G3V3Y1, 15-oxoprostaglandin 13-reductase in Homo sapiens

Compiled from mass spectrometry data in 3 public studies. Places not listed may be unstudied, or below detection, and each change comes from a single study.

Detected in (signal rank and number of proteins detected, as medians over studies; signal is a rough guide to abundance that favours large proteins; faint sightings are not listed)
A549-ACE2 cells (Homo sapiens with Severe acute respiratory syndrome coronavirus 2); #3100 of 6300 (1 study)
A549-ACE2 cells; #3300 of 6300 (1 study)
osteosarcoma cells; #4100 of 7100 (1 study)
giant cell tumor of bone cells; #4300 of 7000 (1 study)
bone marrow mesenchymal stem cells; #4700 of 7100 (1 study)
osteoblasts; #4800 of 7100 (1 study)

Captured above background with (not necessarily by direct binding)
10 uM Rabazi probe vs 10 uM rabeprazole without azide, in probe-labelling pull-downs from human HEK293 MSR cells: 2.5-fold (n=3)